fkbp10b – peptidylprolyl isomerase in Danio rerio

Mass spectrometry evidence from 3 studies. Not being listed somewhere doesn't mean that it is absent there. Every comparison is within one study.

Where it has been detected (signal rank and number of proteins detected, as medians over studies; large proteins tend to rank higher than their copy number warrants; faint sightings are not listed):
• PAC2 cells [#850 of 6400 (1 study)]
• embryo [#2000 of 3800 (1 study)]
• larval trunk [#2900 of 5700 (1 study)]

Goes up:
• day 14 (stationary phase) vs day 8 (exponential phase), in zebrafish PAC2 embryonic cell line cultured cells: 1.6x (n=4)
• day 28 (late stationary phase) vs day 4 (early exponential phase), in zebrafish PAC2 embryonic cell line cultured cells: 2.4x (n=3)
• day 18 (early stationary phase) vs day 7 (mid-exponential phase), in zebrafish PAC2 embryonic cell line cultured cells: 2.1x (n=3)